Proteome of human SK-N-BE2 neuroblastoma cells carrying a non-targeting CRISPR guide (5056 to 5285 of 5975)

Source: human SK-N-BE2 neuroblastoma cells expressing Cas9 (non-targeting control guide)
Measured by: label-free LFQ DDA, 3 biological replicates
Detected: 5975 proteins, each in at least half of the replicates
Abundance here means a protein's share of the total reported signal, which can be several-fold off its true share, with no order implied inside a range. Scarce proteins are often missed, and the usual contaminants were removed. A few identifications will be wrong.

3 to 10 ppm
Tyrosine-protein kinase ABL1 (ABL1) [P00519]
Active breakpoint cluster region-related protein (ABR) [Q12979]
BRCA1-A complex subunit Abraxas 1 (ABRAXAS1) [Q6UWZ7]
Actin-related protein 6 (ACTR6) [Q9GZN1]
Actin-related protein 8 (ACTR8) [Q9H981]
Disintegrin and metalloproteinase domain-containing protein 15 (ADAM15) [Q13444]
Adhesion G protein-coupled receptor E5 (ADGRE5) [P48960]
Protein argonaute-1 (AGO1) [Q9UL18]
A-kinase anchor protein 11 (AKAP11) [Q9UKA4]
GDP-Man:Man(3)GlcNAc(2)-PP-Dol alpha-1,2-mannosyltransferase (ALG11) [Q2TAA5]
Anaphase-promoting complex subunit 10 (ANAPC10) [Q9UM13]
Ankyrin repeat domain-containing protein 50 (ANKRD50) [Q9ULJ7]
AP-4 complex subunit beta-1 (AP4B1) [Q9Y6B7]
Apolipoprotein E (APOE) [P02649]
Rho GTPase-activating protein 11A (ARHGAP11A) [Q6P4F7]
Aryl hydrocarbon receptor nuclear translocator (ARNT) [P27540]
Ankyrin repeat and SOCS box protein 6 (ASB6) [Q9NWX5]
ATPase family AAA domain-containing protein 5 (ATAD5) [Q96QE3]
Cyclic AMP-dependent transcription factor ATF-2 (ATF2) [P15336]
Cyclic AMP-dependent transcription factor ATF-6 alpha (ATF6) [P18850]
Polyamine-transporting ATPase 13A3 (ATP13A3) [Q9H7F0]
Copper-transporting ATPase 1 (ATP7A) [Q04656]
HMG box transcription factor BBX (BBX) [Q8WY36]
Branched-chain alpha-ketoacid dehydrogenase kinase (BCKDK) [O14874]
B-cell CLL/lymphoma 7 protein family member B (BCL7B) [Q9BQE9]
Beclin-1 (BECN1) [Q14457]
BET1 homolog (BET1) [O15155]
BCL2/adenovirus E1B 19 kDa protein-interacting protein 3 (BNIP3) [Q12983]
Breast cancer metastasis-suppressor 1-like protein (BRMS1L) [Q5PSV4]
Mitotic checkpoint serine/threonine-protein kinase BUB1 (BUB1) [O43683]
UPF0235 protein C15orf40 (C15orf40) [Q8WUR7]
Calcineurin-binding protein cabin-1 (CABIN1) [Q9Y6J0]
CDK2-associated and cullin domain-containing protein 1 (CACUL1) [Q86Y37]
Calpain-5 (CAPN5) [O15484]
Caspase recruitment domain-containing protein 9 (CARD9) [Q9H257]
Cyclin-H (CCNH) [P51946]
Complement decay-accelerating factor (CD55) [P08174]
Cell division cycle protein 20 homolog (CDC20) [Q12834]
Cell division cycle-associated protein 3 (CDCA3) [Q99618]
Cell division cycle-associated protein 7 (CDCA7) [Q9BWT1]
CDP-diacylglycerol--inositol 3-phosphatidyltransferase (CDIPT) [O14735]
Cyclin-dependent kinase inhibitor 1B (CDKN1B) [P46527]
Cyclin-dependent kinase 4 inhibitor C (CDKN2C) [P42773]
MICOS complex subunit MIC25 (CHCHD6) [Q9BRQ6]
Charged multivesicular body protein 1b (CHMP1B) [Q7LBR1]
Neuronal acetylcholine receptor subunit alpha-3 (CHRNA3) [P32297]
Carbohydrate sulfotransferase 14 (CHST14) [Q8NCH0]
CXADR-like membrane protein (CLMP) [Q9H6B4]
Coordinator of PRMT5 and differentiation stimulator (COPRS) [Q9NQ92]
Coronin-2A (CORO2A) [Q92828]
Complexin-2 (CPLX2) [Q6PUV4]
Copine-2 (CPNE2) [Q96FN4]
Copine-7 (CPNE7) [Q9UBL6]
Casein kinase I isoform gamma-3 (CSNK1G3) [Q9Y6M4]
m7GpppN-mRNA hydrolase (DCP2) [Q8IU60]
Triacylglycerol hydrolase DDHD2 (DDHD2) [O94830]
Protein diaphanous homolog 3 (DIAPH3) [Q9NSV4]
Protein kintoun (DNAAF2) [Q9NVR5]
Cytoplasmic dynein 2 intermediate chain 2 (DYNC2I2) [Q96EX3]
Transcription factor COE2 (EBF2) [Q9HAK2]
Structure-specific endonuclease subunit EME1 (EME1) [Q96AY2]
Enhancer of polycomb homolog 1 (EPC1) [Q9H2F5]
Ephrin type-B receptor 4 (EPHB4) [P54760]
General transcription and DNA repair factor IIH helicase subunit XPD (ERCC2) [P18074]
Transcription factor ETV6 (ETV6) [P41212]
Exostosin-2 (EXT2) [Q93063]
Protein NOXP20 (FAM114A1) [Q8IWE2]
Primary cilium assembly protein FAM149B1 (FAM149B1) [Q96BN6]
Glycosaminoglycan xylosylkinase (FAM20B) [O75063]
Protein FAM234A (FAM234A) [Q9H0X4]
FAST kinase domain-containing protein 1, mitochondrial (FASTKD1) [Q53R41]
Choline/ethanolamine transporter FLVCR1 (FLVCR1) [Q9Y5Y0]
FERM domain-containing protein 8 (FRMD8) [Q9BZ67]
Frataxin, mitochondrial (FXN) [Q16595]
Gamma-aminobutyric acid receptor-associated protein (GABARAP/GABARAPL1) [O95166]
GA-binding protein subunit beta-1 (GABPB1) [Q06547]
Gem-associated protein 8 (GEMIN8) [Q9NWZ8]
GDNF family receptor alpha-2 (GFRA2) [O00451]
Zinc finger protein GLI2 (GLI2) [P10070]
Glycosylated lysosomal membrane protein (GLMP) [Q8WWB7]
Vesicle transport protein GOT1B (GOLT1B) [Q9Y3E0]
GPN-loop GTPase 3 (GPN3) [Q9UHW5]
GrpE protein homolog 2, mitochondrial (GRPEL2) [Q8TAA5]
Guanylate cyclase soluble subunit alpha-1 (GUCY1A1) [Q02108]
Glucoside xylosyltransferase 1 (GXYLT1) [Q4G148]
Glycogen [starch] synthase, muscle (GYS1) [P13807]
Protein deacetylase HDAC6 (HDAC6) [Q9UBN7]
Histone deacetylase 9 (HDAC9) [Q9UKV0]
Haloacid dehalogenase-like hydrolase domain-containing protein 2 (HDHD2) [Q9H0R4]
Methyltransferase HEMK2 (HEMK2) [Q9Y5N5]
3-hydroxy-3-methylglutaryl-coenzyme A reductase (HMGCR) [P04035]
Homer protein homolog 1 (HOMER1) [Q86YM7]
Checkpoint protein HUS1 (HUS1) [O60921]
Little elongation complex subunit 2 (ICE2) [Q659A1]
Inositol polyphosphate 1-phosphatase (INPP1) [P49441]
Inositol polyphosphate-4-phosphatase type I A (INPP4A) [Q96PE3]
Insulinoma-associated protein 2 (INSM2) [Q96T92]
Interferon regulatory factor 3 (IRF3) [Q14653]
Integrin alpha-11 (ITGA11) [Q9UKX5]
KAT8 regulatory NSL complex subunit 2 (KANSL2) [Q9H9L4]
Lysine-specific demethylase 4B (KDM4B) [O94953]
Dyslexia-associated protein KIAA0319-like protein (KIAA0319L) [Q8IZA0]
Kelch-like protein 11 (KLHL11) [Q9NVR0]
Krev interaction trapped protein 1 (KRIT1) [O00522]
La-related protein 6 (LARP6) [Q9BRS8]
Low-density lipoprotein receptor (LDLR) [P01130]
Leukocyte receptor cluster member 1 (LENG1) [Q96BZ8]
Volume-regulated anion channel subunit LRRC8C (LRRC8C) [Q8TDW0]
Mastermind-like protein 1 (MAML1) [Q92585]
Alpha-mannosidase 2 (MAN2A1) [Q16706]
MAU2 chromatid cohesion factor homolog (MAU2) [Q9Y6X3]
Acyl-coenzyme A thioesterase MBLAC2 (MBLAC2) [Q68D91]
Midkine (MDK) [P21741]
Ubiquitin carboxyl-terminal hydrolase MINDY-3 (MINDY3) [Q9H8M7]
Protein MIS12 homolog (MIS12) [Q9H081]
MSL complex subunit 3 (MSL3/MSL3B) [Q8N5Y2]
ATP synthase F(0) complex subunit 8 (MT-ATP8) [P03928]
Mitochondrial ribosome-associated GTPase 2 (MTG2) [Q9H4K7]
Translation initiation factor IF-3, mitochondrial (MTIF3) [Q9H2K0]
Nuclear receptor coactivator 4 (NCOA4) [Q13772]
Nuclear distribution protein nudE homolog 1 (NDE1) [Q9NXR1]
Protein NDRG2 (NDRG2) [Q9UN36]
Cytosolic 5'-nucleotidase 1A (NT5C1A) [Q9BXI3]
5'-nucleotidase (NT5E) [P21589]
Obscurin-like protein 1 (OBSL1) [O75147]
Inactive ubiquitin thioesterase OTULINL (OTULINL) [Q9NUU6]
Protein PALS1 (PALS1) [Q8N3R9]
Probable proline--tRNA ligase, mitochondrial (PARS2) [Q7L3T8]
Pterin-4-alpha-carbinolamine dehydratase 2 (PCBD2) [Q9H0N5]
Programmed cell death protein 2-like (PDCD2L) [Q9BRP1]
Peptide deformylase, mitochondrial (PDF) [Q9HBH1]
PDZ and LIM domain protein 3 (PDLIM3) [Q53GG5]
Peroxisomal biogenesis factor 3 (PEX3) [P56589]
Polyhomeotic-like protein 3 (PHC3) [Q8NDX5]
GPI ethanolamine phosphate transferase 2, catalytic subunit (PIGG) [Q5H8A4]
Phosphatidylinositol 4,5-bisphosphate 3-kinase catalytic subunit alpha isoform (PIK3CA) [P42336]
Tissue-type plasminogen activator (PLAT) [P00750]
Procollagen-lysine,2-oxoglutarate 5-dioxygenase 2 (PLOD2) [O00469]
Patatin-like phospholipase domain-containing protein 6 (PNPLA6) [Q8IY17]
RelA-associated inhibitor (PPP1R13L) [Q8WUF5]
Protein phosphatase 1 regulatory subunit 21 (PPP1R21) [Q6ZMI0]
PRKR-interacting protein 1 (PRKRIP1) [Q9H875]
Phosphatidylserine synthase 1 (PTDSS1) [P48651]
PWWP domain-containing DNA repair factor 3A (PWWP3A) [Q2TAK8]
Ras-related protein Rab-12 (RAB12) [Q6IQ22]
Ras-related protein Rab-24 (RAB24) [Q969Q5]
Ras-related protein Rab-39A (RAB39A) [Q14964]
Ras-related protein Rab-8B (RAB8B) [Q92930]
Ras-associated and pleckstrin homology domains-containing protein 1 (RAPH1) [Q70E73]
RNA-binding protein with multiple splicing (RBPMS) [Q93062]
Reticulocalbin-3 (RCN3) [Q96D15]
Retinol dehydrogenase 10 (RDH10) [Q8IZV5]
Proto-oncogene c-Rel (REL) [Q04864]
DNA-binding protein RFX7 (RFX7) [Q2KHR2]
DNA-binding protein RFXANK (RFXANK) [O14593]
Regulator of G-protein signaling 10 (RGS10) [O43665]
Serine/threonine-protein kinase RIO3 (RIOK3) [O14730]
RecQ-mediated genome instability protein 2 (RMI2) [Q96E14]
E3 ubiquitin-protein ligase RNF149 (RNF149) [Q8NC42]
E3 ubiquitin-protein ligase RNF185 (RNF185) [Q96GF1]
Rho-associated protein kinase 1 (ROCK1) [Q13464]
Ribonuclease P protein subunit p14 (RPP14) [O95059]
RING1 and YY1-binding protein (RYBP) [Q8N488]
Secernin-2 (SCRN2) [Q96FV2]
Selenocysteine insertion sequence-binding protein 2 (SECISBP2) [Q96T21]
Sentrin-specific protease 5 (SENP5) [Q96HI0]
Pigment epithelium-derived factor (SERPINF1) [P36955]
Secreted frizzled-related protein 1 (SFRP1) [Q8N474]
SH3 domain-binding protein 5-like (SH3BP5L) [Q7L8J4]
SH2 domain-containing adapter protein D (SHD) [Q96IW2]
E3 ubiquitin-protein ligase SHPRH (SHPRH) [Q149N8]
Paired amphipathic helix protein Sin3b (SIN3B) [O75182]
NAD-dependent protein deacylase sirtuin-6 (SIRT6) [Q8N6T7]
Solute carrier family 12 member 4 (SLC12A4) [Q9UP95]
Mitochondrial thiamine pyrophosphate carrier (SLC25A19) [Q9HC21]
Equilibrative nucleoside transporter 1 (SLC29A1) [Q99808]
Zinc transporter 6 (SLC30A6) [Q6NXT4]
Solute carrier family 35 member E1 (SLC35E1) [Q96K37]
Transcription factor Sp2 (SP2) [Q02086]
Microtubule nucleation factor SSNA1 (SSNA1) [O43805]
CMP-N-acetylneuraminate-beta-galactosamide-alpha-2,3-sialyltransferase 4 (ST3GAL4) [Q11206]
STARD3 N-terminal-like protein (STARD3NL) [O95772]
Serine/threonine-protein kinase 3 (STK3) [Q13188]
Stathmin-3 (STMN3) [Q9NZ72]
Syntaxin-4 (STX4) [Q12846]
Transcription factor SPT20 homolog (SUPT20H) [Q8NEM7]
Synaptojanin-2 (SYNJ2) [O15056]
Transcriptional adapter 3 (TADA3) [O75528]
tRNA (guanosine(18)-2'-O)-methyltransferase TARBP1 (TARBP1) [Q13395]
Tudor and KH domain-containing protein (TDRKH) [Q9Y2W6]
Testis-expressed protein 264 (TEX264) [Q9Y6I9]
Transcription factor Dp-1 (TFDP1) [Q14186]
52 kDa repressor of the inhibitor of the protein kinase (THAP12) [O43422]
Bax inhibitor 1 (TMBIM6) [P55061]
Transmembrane protein 245 (TMEM245) [Q9H330]
Transmembrane protein 59 (TMEM59) [Q9BXS4]
Protein O-mannosyl-transferase TMTC2 (TMTC2) [Q8N394]
Transmembrane and ubiquitin-like domain-containing protein 1 (TMUB1) [Q9BVT8]
TRAF2 and NCK-interacting protein kinase (TNIK) [Q9UKE5]
Trinucleotide repeat-containing gene 6C protein (TNRC6C) [Q9HCJ0]
Tensin-1 (TNS1) [Q9HBL0]
DNA topoisomerase 3-beta-1 (TOP3B) [O95985]
Trafficking protein particle complex subunit 13 (TRAPPC13) [A5PLN9]
Trafficking protein particle complex subunit 5 (TRAPPC5) [Q8IUR0]
E3 ubiquitin-protein ligase TRIM32 (TRIM32) [Q13049]
E3 ubiquitin-protein ligase TRIM56 (TRIM56) [Q9BRZ2]
E3 ubiquitin-protein ligase TRIM65 (TRIM65) [Q6PJ69]
Mitochondrial tRNA-specific 2-thiouridylase 1 (TRMU) [O75648]
TSC22 domain family protein 1 (TSC22D1) [Q15714]
Tetratricopeptide repeat protein 19, mitochondrial (TTC19) [Q6DKK2]
Gamma-tubulin complex component 4 (TUBGCP4) [Q9UGJ1]
Gamma-tubulin complex component 6 (TUBGCP6) [Q96RT7]
Ubiquitin-associated protein 1 (UBAP1) [Q9NZ09]
Ubiquitin-conjugating enzyme E2 J1 (UBE2J1) [Q9Y385]
Ubinuclein-1 (UBN1) [Q9NPG3]
Ubiquitin-conjugating enzyme E2 variant 3 (UEVLD) [Q8IX04]
UDP-glucose:glycoprotein glucosyltransferase 2 (UGGT2) [Q9NYU1]
Protein unc-13 homolog B (UNC13B) [O14795]
Vacuolar protein sorting-associated protein 37C (VPS37C) [A5D8V6]
Syndetin (VPS50) [Q96JG6]
GATOR2 complex protein WDR59 (WDR59) [Q6PJI9]
YY1-associated factor 2 (YAF2) [Q8IY57]
Zinc finger C3H1 domain-containing protein (ZFC3H1) [O60293]
Zinc finger protein 143 (ZNF143) [P52747]
Zinc finger protein 24 (ZNF24) [P17028]
Zinc finger protein 668 (ZNF668) [Q96K58]
Zinc finger protein 8 (ZNF8) [P17098]
NFX1-type zinc finger-containing protein 1 (ZNFX1) [Q9P2E3]
Zinc finger ZZ-type and EF-hand domain-containing protein 1 (ZZEF1) [O43149]
ZZ-type zinc finger-containing protein 3 (ZZZ3) [Q8IYH5]